== TG 12:0_34:2 ==

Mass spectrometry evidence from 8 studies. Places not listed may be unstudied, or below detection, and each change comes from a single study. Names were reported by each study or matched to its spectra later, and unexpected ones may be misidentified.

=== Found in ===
- blood plasma (Homo sapiens) | 3 studies
- blood serum (Homo sapiens) | 1 study
- umbilical cord blood plasma (Homo sapiens) | 1 study
- MCF-7 cells (Homo sapiens) | 1 study
- T-47D cells (Homo sapiens) | 1 study
- A549 cells (Homo sapiens) | 1 study
- bone marrow-derived macrophages (Mus musculus) | 1 study

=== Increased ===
- bone marrow-derived macrophages from male C57BL/6J mice | TLR2 ligand (48 h) vs untreated | quantified only in TLR2 (n=4)
- bone marrow-derived macrophages from male C57BL/6J mice | TLR7 ligand (48 h) vs untreated | quantified only in TLR7 (n=4)
- bone marrow-derived macrophages from male C57BL/6J mice | TLR9 ligand (48 h) vs untreated | quantified only in TLR9 (n=4)
- bone marrow-derived macrophages from male C57BL/6J mice | TLR2 ligand (48 h) vs no ligand, both preloaded with acetylated LDL | 1.7x (n=4); this study has 4 more such comparisons
- bone marrow-derived macrophages differentiated in culture from C57BL/6J mice | TLR2 ligand (24 h) vs untreated | 1.5x (n=4)
- bone marrow-derived macrophages differentiated in culture from C57BL/6J mice | TLR9 ligand (24 h) vs untreated | 1.9x (n=4)
- bone marrow-derived macrophages differentiated in culture from C57BL/6J mice | TLR2 ligand (48 h) vs untreated | 2.8x (n=4)
- bone marrow-derived macrophages differentiated in culture from C57BL/6J mice | TLR4 ligand (48 h) vs untreated | 2.2x (n=4); this study has 2 more such comparisons

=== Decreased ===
- human MCF-7 breast cancer cells | palbociclib (200 nM, 7 days) vs DMSO | 1.6x (n=4)
- human T-47D breast cancer cells | giredestrant (1 nM, 7 days) vs DMSO | 1.8x (n=4)
- human T-47D breast cancer cells | palbociclib (200 nM, 7 days) vs DMSO | 1.8x (n=4)
- human T-47D breast cancer cells | giredestrant plus palbociclib (7 days) vs DMSO | 3.1x (n=4)